# Probable tocopherol O-methyltransferase, chloroplastic (VTE4) in Oryza sativa [Q6ZIK0]

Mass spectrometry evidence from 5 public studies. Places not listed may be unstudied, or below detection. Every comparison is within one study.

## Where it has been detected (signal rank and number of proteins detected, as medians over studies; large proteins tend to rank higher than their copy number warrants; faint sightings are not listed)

• leaf; no. 740 of 2900 (3 studies, 540 to 1700)
• leaf (Oryza sativa with Magnaporthe oryzae); no. 730 of 2300 (1 study)
• shoot (Oryza sativa with Rhizoctonia solani); no. 1500 of 4300 (1 study)
• shoot; no. 1600 of 4300 (1 study)
• seedling; no. 2300 of 4200 (1 study)